# psq – Pipsqueak, isoform N, Drosophila melanogaster

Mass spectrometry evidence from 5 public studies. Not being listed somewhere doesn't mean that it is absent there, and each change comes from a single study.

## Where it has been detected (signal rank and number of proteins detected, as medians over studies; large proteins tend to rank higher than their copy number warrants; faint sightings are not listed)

- prepupa	rank 1900 of 6900 (1 study)
- larva	rank 2000 of 5000 (1 study)
- S2R+ cells	rank 1900 of 4200 (1 study)
- head	rank 3600 of 5800 (2 studies, 3500 to 3700)

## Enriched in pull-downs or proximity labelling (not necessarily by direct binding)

- meta-loop anchor L34_A42 DNA vs control DNA pull-down — DNA pull-downs of in vitro assembled chromatin from Drosophila melanogaster embryo extract incubated with adult head nuclear extract — 4.6× (n=3)